== Trypanosoma brucei CFAP43 Cilia- and flagella-associated protein 43 [Q580P9] ==

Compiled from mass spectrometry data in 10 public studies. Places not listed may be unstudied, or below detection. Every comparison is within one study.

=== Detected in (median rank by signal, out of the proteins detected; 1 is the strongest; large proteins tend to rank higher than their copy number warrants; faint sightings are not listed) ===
bloodstream-form parasites (Trypanosoma brucei brucei with Mus musculus) [no. 740 of 5300 (1 study)]
bloodstream form [no. 1300 of 3900 (1 study)]
cultured cells [no. 1300 of 3500 (7 studies, 980 to 1800)]

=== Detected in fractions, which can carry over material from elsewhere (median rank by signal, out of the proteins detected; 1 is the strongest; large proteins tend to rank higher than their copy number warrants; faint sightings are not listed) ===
cultured cells, mitochondria-enriched fraction [no. 790 of 3000 (1 study)]